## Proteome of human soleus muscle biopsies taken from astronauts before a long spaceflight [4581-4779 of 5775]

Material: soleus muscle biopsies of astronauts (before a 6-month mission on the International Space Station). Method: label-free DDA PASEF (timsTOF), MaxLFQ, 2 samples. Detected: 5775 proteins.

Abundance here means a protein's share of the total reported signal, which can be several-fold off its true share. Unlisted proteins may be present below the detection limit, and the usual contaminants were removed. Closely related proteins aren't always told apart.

| Gene | Protein id | Name | Share (ppm) |
| --- | --- | --- | --- |
| KIDINS220 | Q9ULH0 | Kinase D-interacting substrate of 220 kDa | 5.1 |
| SMC4 | Q9NTJ3 | Structural maintenance of chromosomes protein 4 | 5.1 |
| SAMD1 | Q6SPF0 | Sterile alpha motif domain-containing protein 1 | 5.1 |
| CDKN2A/CDKN2B | P42771 | Cyclin-dependent kinase inhibitor 2A | 5.1 |
| WDR48 | Q8TAF3 | WD repeat-containing protein 48 | 5.1 |
| COBL | O75128 | Protein cordon-bleu | 5.1 |
| TSPAN6 | O43657 | Tetraspanin-6 | 5.1 |
| CD14 | P08571 | Monocyte differentiation antigen CD14 | 5.1 |
| PCYT1A | P49585 | Choline-phosphate cytidylyltransferase A | 5.1 |
| VPS37C | A5D8V6 | Vacuolar protein sorting-associated protein 37C | 5.1 |
| MME | P08473 | Neprilysin | 5.1 |
| KIAA2013 | Q8IYS2 | Uncharacterized protein KIAA2013 | 5.1 |
| EIF4G2 | P78344 | Eukaryotic translation initiation factor 4 gamma 2 | 5.1 |
| RBMS2 | Q15434 | RNA-binding motif, single-stranded-interacting protein 2 | 5.1 |
| GINS4 | Q9BRT9 | DNA replication complex GINS protein SLD5 | 5.1 |
| TATDN3 | Q17R31 | Deoxyribonuclease TATDN3 | 5.1 |
| SPC24 | Q8NBT2 | Kinetochore protein Spc24 | 5.1 |
| HERC2 | O95714 | E3 ubiquitin-protein ligase HERC2 | 5.1 |
| EPM2AIP1 | Q7L775 | EPM2A-interacting protein 1 | 5.1 |
| PIGS | Q96S52 | GPI-anchor transamidase component PIGS | 5.1 |
| MMAA | Q8IVH4 | Methylmalonic aciduria type A protein, mitochondrial | 5.1 |
| MED4 | Q9NPJ6 | Mediator of RNA polymerase II transcription subunit 4 | 5.1 |
| SELENOO | Q9BVL4 | Protein adenylyltransferase SelO, mitochondrial | 5.1 |
| GSKIP | Q9P0R6 | GSK3B-interacting protein | 5.1 |
| EYA3 | Q99504 | Protein phosphatase EYA3 | 5.1 |
| CFD | P00746 | Complement factor D | 5 |
| TOR1AIP2 | Q8NFQ8 | Torsin-1A-interacting protein 2 | 5 |
| PCK2 | Q16822 | Phosphoenolpyruvate carboxykinase [GTP], mitochondrial | 5 |
| CORO1A | P31146 | Coronin-1A | 5 |
| HPR | P00739 | Haptoglobin-related protein | 5 |
| BUB3 | O43684 | Mitotic checkpoint protein BUB3 | 5 |
| PEG10 | Q86TG7 | Retrotransposon-derived protein PEG10 | 5 |
| PRORP | O15091 | Mitochondrial ribonuclease P catalytic subunit | 5 |
| YY1 | P25490 | Transcriptional repressor protein YY1 | 5 |
| RAI14 | Q9P0K7 | Ankycorbin | 5 |
| FOXRED1 | Q96CU9 | FAD-dependent oxidoreductase domain-containing protein 1 | 5 |
| RBM12B | Q8IXT5 | RNA-binding protein 12B | 5 |
| NCAPG2 | Q86XI2 | Condensin-2 complex subunit G2 | 5 |
| MAP3K2 | Q9Y2U5 | Mitogen-activated protein kinase kinase kinase 2 | 5 |
| MRPS11 | P82912 | Small ribosomal subunit protein uS11m | 5 |
| SLC16A7 | O60669 | Monocarboxylate transporter 2 | 5 |
| TANK | Q92844 | TRAF family member-associated NF-kappa-B activator | 5 |
| YJU2B | P13994 | Probable splicing factor YJU2B | 5 |
| CD38 | P28907 | ADP-ribosyl cyclase/cyclic ADP-ribose hydrolase 1 | 4.9 |
| CRNKL1 | Q9BZJ0 | Crooked neck-like protein 1 | 4.9 |
| CEP135 | Q66GS9 | Centrosomal protein of 135 kDa | 4.9 |
| PIP4K2C | Q8TBX8 | Phosphatidylinositol 5-phosphate 4-kinase type-2 gamma | 4.9 |
| TRMU | O75648 | Mitochondrial tRNA-specific 2-thiouridylase 1 | 4.9 |
| GUCY1B1 | Q02153 | Guanylate cyclase soluble subunit beta-1 | 4.9 |
| NEO1 | Q92859 | Neogenin | 4.9 |
| CEP250 | Q9BV73 | Centrosome-associated protein CEP250 | 4.9 |
| ZNF592 | Q92610 | Zinc finger protein 592 | 4.9 |
| USP2 | O75604 | Ubiquitin carboxyl-terminal hydrolase 2 | 4.9 |
| STMN1 | P16949 | Stathmin | 4.9 |
| WDHD1 | O75717 | WD repeat and HMG-box DNA-binding protein 1 | 4.9 |
| KIF11 | P52732 | Kinesin-like protein KIF11 | 4.9 |
| THADA | Q6YHU6 | tRNA (32-2'-O)-methyltransferase regulator THADA | 4.9 |
| POGLUT3 | Q7Z4H8 | Protein O-glucosyltransferase 3 | 4.9 |
| CDC37L1 | Q7L3B6 | Hsp90 co-chaperone Cdc37-like 1 | 4.9 |
| ZNF655 | Q8N720 | Zinc finger protein 655 | 4.9 |
| DNAJC5 | Q9H3Z4 | DnaJ homolog subfamily C member 5 | 4.8 |
| RCC2 | Q9P258 | Protein RCC2 | 4.8 |
| CDC123 | O75794 | Translation initiation factor eIF2 assembly protein | 4.8 |
| PIK3CA | P42336 | Phosphatidylinositol 4,5-bisphosphate 3-kinase catalytic subunit alpha isoform | 4.8 |
| TXNDC12 | O95881 | Thioredoxin domain-containing protein 12 | 4.8 |
| DMTN | Q08495 | Dematin | 4.8 |
| NTN4 | Q9HB63 | Netrin-4 | 4.8 |
| FITM2 | Q8N6M3 | Acyl-coenzyme A diphosphatase FITM2 | 4.8 |
| AASS | Q9UDR5 | Alpha-aminoadipic semialdehyde synthase, mitochondrial | 4.8 |
| NUP107 | P57740 | Nuclear pore complex protein Nup107 | 4.8 |
| CACYBP | Q9HB71 | Calcyclin-binding protein | 4.8 |
| PHF12 | Q96QT6 | PHD finger protein 12 | 4.8 |
| RIOK1 | Q9BRS2 | Serine/threonine-protein kinase RIO1 | 4.8 |
| COG6 | Q9Y2V7 | Conserved oligomeric Golgi complex subunit 6 | 4.7 |
| COLGALT1 | Q8NBJ5 | Procollagen galactosyltransferase 1 | 4.7 |
| SSH3 | Q8TE77 | Protein phosphatase Slingshot homolog 3 | 4.7 |
| ABLIM2 | Q6H8Q1 | Actin-binding LIM protein 2 | 4.7 |
| EMC2 | Q15006 | ER membrane protein complex subunit 2 | 4.7 |
| DIAPH2 | O60879 | Protein diaphanous homolog 2 | 4.7 |
| NCAPD2 | Q15021 | Condensin complex subunit 1 | 4.7 |
| ARHGAP10 | A1A4S6 | Rho GTPase-activating protein 10 | 4.7 |
| HLA-DRB1 | P01911 | HLA class II histocompatibility antigen, DRB1 beta chain | 4.7 |
| DDX20 | Q9UHI6 | Probable ATP-dependent RNA helicase DDX20 | 4.7 |
| DCAF11 | Q8TEB1 | DDB1- and CUL4-associated factor 11 | 4.7 |
| SMG8 | Q8ND04 | Nonsense-mediated mRNA decay factor SMG8 | 4.7 |
| LSM14B | Q9BX40 | Protein LSM14 homolog B | 4.7 |
| RAVER1 | Q8IY67 | Ribonucleoprotein PTB-binding 1 | 4.7 |
| PTPMT1 | Q8WUK0 | Phosphatidylglycerophosphatase and protein-tyrosine phosphatase 1 | 4.7 |
| ASPN | Q9BXN1 | Asporin | 4.7 |
| WDR20 | Q8TBZ3 | WD repeat-containing protein 20 | 4.7 |
| MYBBP1A | Q9BQG0 | Myb-binding protein 1A | 4.7 |
| CTBS | Q01459 | Di-N-acetylchitobiase | 4.7 |
| SMOC1 | Q9H4F8 | SPARC-related modular calcium-binding protein 1 | 4.7 |
| FAM8A1 | Q9UBU6 | Protein FAM8A1 | 4.7 |
| PPP1R9B | Q96SB3 | Neurabin-2 | 4.6 |
| SNED1 | Q8TER0 | Sushi, nidogen and EGF-like domain-containing protein 1 | 4.6 |
| MED14 | O60244 | Mediator of RNA polymerase II transcription subunit 14 | 4.6 |
| SEC24D | O94855 | Protein transport protein Sec24D | 4.6 |
| MTHFD2 | P13995 | Bifunctional methylenetetrahydrofolate dehydrogenase/cyclohydrolase, mitochondrial | 4.6 |
| PSMD5 | Q16401 | 26S proteasome non-ATPase regulatory subunit 5 | 4.6 |
| SLC1A5 | Q15758 | Neutral amino acid transporter B(0) | 4.6 |
| FAM83H | Q6ZRV2 | Protein FAM83H | 4.6 |
| ACTR2 | P61160 | Actin-related protein 2 | 4.6 |
| ZYX | Q15942 | Zyxin | 4.6 |
| ALKBH5 | Q6P6C2 | RNA demethylase ALKBH5 | 4.6 |
| IFNGR1 | P15260 | Interferon gamma receptor 1 | 4.6 |
| NIBAN1 | Q9BZQ8 | Protein Niban 1 | 4.6 |
| GTF3C3 | Q9Y5Q9 | General transcription factor 3C polypeptide 3 | 4.6 |
| RALGAPA1 | Q6GYQ0 | Ral GTPase-activating protein subunit alpha-1 | 4.6 |
| CBX5 | P45973 | Chromobox protein homolog 5 | 4.6 |
| CREBBP | Q92793 | CREB-binding protein | 4.6 |
| VPS4B | O75351 | Vacuolar protein sorting-associated protein 4B | 4.6 |
| TOPBP1 | Q92547 | DNA topoisomerase 2-binding protein 1 | 4.6 |
| FAM111A | Q96PZ2 | Serine protease FAM111A | 4.6 |
| NDUFAF3 | Q9BU61 | NADH dehydrogenase [ubiquinone] 1 alpha subcomplex assembly factor 3 | 4.5 |
| DEK | P35659 | Protein DEK | 4.5 |
| C1orf122 | Q6ZSJ8 | Uncharacterized protein C1orf122 | 4.5 |
| AHR | P35869 | Aryl hydrocarbon receptor | 4.5 |
| LDAH | Q9H6V9 | Lipid droplet-associated hydrolase | 4.5 |
| RASAL2 | Q9UJF2 | Ras GTPase-activating protein nGAP | 4.5 |
| RPL10 | F8W7C6 | Ribosomal protein L10 | 4.5 |
| PRPSAP1 | Q14558 | Phosphoribosyl pyrophosphate synthase-associated protein 1 | 4.5 |
| SQSTM1 | Q13501 | Sequestosome-1 | 4.5 |
| GEMIN6 | Q8WXD5 | Gem-associated protein 6 | 4.5 |
| HIP1 | O00291 | Huntingtin-interacting protein 1 | 4.5 |
| RBM34 | P42696 | RNA-binding protein 34 | 4.5 |
| SULT1B1 | O43704 | Sulfotransferase 1B1 | 4.5 |
| PDCD6 | O75340 | Programmed cell death protein 6 | 4.5 |
| RRM1 | P23921 | Ribonucleoside-diphosphate reductase large subunit | 4.5 |
| LRRC14B | A6NHZ5 | Leucine-rich repeat-containing protein 14B | 4.5 |
| EHD3 | Q9NZN3 | EH domain-containing protein 3 | 4.5 |
| VEZT | Q9HBM0 | Vezatin | 4.5 |
| DHPS | P49366 | Deoxyhypusine synthase | 4.5 |
| SRPK1 | Q96SB4 | SRSF protein kinase 1 | 4.5 |
| SFPQ | P23246 | Splicing factor, proline- and glutamine-rich | 4.4 |
| CWC22 | Q9HCG8 | Pre-mRNA-splicing factor CWC22 homolog | 4.4 |
| RPTOR | Q8N122 | Regulatory-associated protein of mTOR | 4.4 |
| DUT | P33316 | Deoxyuridine 5'-triphosphate nucleotidohydrolase, mitochondrial | 4.4 |
| SRP54 | P61011 | Signal recognition particle subunit SRP54 | 4.4 |
| CBX1 | P83916 | Chromobox protein homolog 1 | 4.4 |
| GGPS1 | O95749 | Geranylgeranyl pyrophosphate synthase | 4.4 |
| PLXNA2 | O75051 | Plexin-A2 | 4.4 |
| CROT | Q9UKG9 | Peroxisomal carnitine O-octanoyltransferase | 4.4 |
| MCUB | Q9NWR8 | Calcium uniporter regulatory subunit MCUb, mitochondrial | 4.4 |
| HDDC3 | Q8N4P3 | Guanosine-3',5'-bis(diphosphate) 3'-pyrophosphohydrolase MESH1 | 4.4 |
| PSMB9 | P28065 | Proteasome subunit beta type-9 | 4.4 |
| SMYD2 | Q9NRG4 | N-lysine methyltransferase SMYD2 | 4.4 |
| HNRNPF | P52597 | Heterogeneous nuclear ribonucleoprotein F | 4.4 |
| PRXL2A | Q9BRX8 | Peroxiredoxin-like 2A | 4.4 |
| EPB42 | P16452 | Protein 4.2 | 4.4 |
| BOLA1 | Q9Y3E2 | BolA-like protein 1 | 4.4 |
| EHD4 | Q9H223 | EH domain-containing protein 4 | 4.4 |
| NUP35 | Q8NFH5 | Nucleoporin NUP35 | 4.4 |
| BCAT1 | P54687 | Branched-chain-amino-acid aminotransferase, cytosolic | 4.4 |
| ACTR10 | Q9NZ32 | Actin-related protein 10 | 4.3 |
| PVALB | P20472 | Parvalbumin alpha | 4.3 |
| FCHSD1 | Q86WN1 | F-BAR and double SH3 domains protein 1 | 4.3 |
| GFUS | Q13630 | GDP-L-fucose synthase | 4.3 |
| ADAM17 | P78536 | Disintegrin and metalloproteinase domain-containing protein 17 | 4.3 |
| SRGAP2 | O75044 | SLIT-ROBO Rho GTPase-activating protein 2 | 4.3 |
| PELP1 | Q8IZL8 | Proline-, glutamic acid- and leucine-rich protein 1 | 4.3 |
| LSG1 | Q9H089 | Large subunit GTPase 1 homolog | 4.3 |
| VTI1B | Q9UEU0 | Vesicle transport through interaction with t-SNAREs homolog 1B | 4.3 |
| DHCR24 | Q15392 | Delta(24)-sterol reductase | 4.3 |
| CLN6 | Q9NWW5 | Ceroid-lipofuscinosis neuronal protein 6 | 4.3 |
| GK/GK3 | P32189 | Glycerol kinase | 4.3 |
| ZNF326 | Q5BKZ1 | DBIRD complex subunit ZNF326 | 4.3 |
| NAA80 | Q93015 | N-alpha-acetyltransferase 80 | 4.3 |
| ALDH16A1 | Q8IZ83 | Aldehyde dehydrogenase family 16 member A1 | 4.3 |
| PBDC1 | Q9BVG4 | Protein PBDC1 | 4.3 |
| TAP2 | Q03519 | Antigen peptide transporter 2 | 4.3 |
| BECN1 | Q14457 | Beclin-1 | 4.3 |
| MYOC | Q99972 | Myocilin | 4.3 |
| ARFIP1 | P53367 | Arfaptin-1 | 4.3 |
| TRIP13 | Q15645 | Pachytene checkpoint protein 2 homolog | 4.3 |
| IFT27 | Q9BW83 | Intraflagellar transport protein 27 homolog | 4.3 |
| LMOD1 | P29536 | Leiomodin-1 | 4.3 |
| USP46 | P62068 | Ubiquitin carboxyl-terminal hydrolase 46 | 4.3 |
| RASA2 | Q15283 | Ras GTPase-activating protein 2 | 4.3 |
| CDKAL1 | Q5VV42 | Threonylcarbamoyladenosine tRNA methylthiotransferase | 4.3 |
| MED16 | Q9Y2X0 | Mediator of RNA polymerase II transcription subunit 16 | 4.3 |
| PCNP | Q8WW12 | PEST proteolytic signal-containing nuclear protein | 4.3 |
| AARSD1 | Q9BTE6 | Alanyl-tRNA editing protein Aarsd1 | 4.3 |
| ATP6AP2 | O75787 | Renin receptor | 4.3 |
| ANKRD16 | Q6P6B7 | Ankyrin repeat domain-containing protein 16 | 4.3 |
| FAM98B | Q52LJ0 | Protein FAM98B | 4.3 |
| TMX3 | Q96JJ7 | Protein disulfide-isomerase TMX3 | 4.2 |
| IRAK4 | Q9NWZ3 | Interleukin-1 receptor-associated kinase 4 | 4.2 |
| COL18A1 | P39060 | Collagen alpha-1(XVIII) chain | 4.2 |
| MAD2L1 | Q13257 | Mitotic spindle assembly checkpoint protein MAD2A | 4.2 |
| AKT1 | P31749 | RAC-alpha serine/threonine-protein kinase | 4.2 |
| SEPHS2 | Q99611 | Selenide, water dikinase 2 | 4.2 |
| ZC3HC1 | Q86WB0 | Zinc finger C3HC-type protein 1 | 4.2 |
| HHIP | Q96QV1 | Hedgehog-interacting protein | 4.2 |
| TM9SF4 | Q92544 | Transmembrane 9 superfamily member 4 | 4.2 |
| ZNF207 | O43670 | BUB3-interacting and GLEBS motif-containing protein ZNF207 | 4.2 |
| ARMCX5 | Q6P1M9 | Armadillo repeat-containing X-linked protein 5 | 4.2 |
| TSNAX | Q99598 | Translin-associated protein X | 4.2 |
| NOP58 | Q9Y2X3 | Nucleolar protein 58 | 4.2 |